Cblb, E3 ubiquitin-protein ligase CBL-B in Rattus norvegicus [Q8K4S7]

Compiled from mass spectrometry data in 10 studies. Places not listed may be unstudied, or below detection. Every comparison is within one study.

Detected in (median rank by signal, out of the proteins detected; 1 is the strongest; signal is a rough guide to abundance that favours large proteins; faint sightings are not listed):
brain  #2600 of 5700 (2 studies, 1600 to 3600)
heart primordium  #3500 of 7200 (1 study)
spinal cord  #2700 of 3900 (2 studies, 2100 to 3300)
bone marrow mesenchymal stromal cells  #3700 of 7300 (1 study)
primitive heart tube  #3900 of 7100 (1 study)
NR8383 cells  #3600 of 6000 (1 study)
INS-1E cells  #5800 of 10000 (1 study)

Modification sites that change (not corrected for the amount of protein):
S476 phosphorylation (Q8K4S7): differentiated rat L6 myotubes | hyperosmotic stress vs untreated | 2-fold lower (n=3)
S521 phosphorylation (Q8K4S7): differentiated rat L6 myotubes | hyperosmotic stress vs untreated | 3.3-fold lower (n=3)
S525 phosphorylation (Q8K4S7): kidney of Wistar rats | cyclosporine A (3 days) vs saline vehicle | 1.4-fold lower (n=4)
S525 phosphorylation (Q8K4S7): differentiated rat L6 myotubes | aripiprazole vs untreated | 2.6-fold lower (n=4)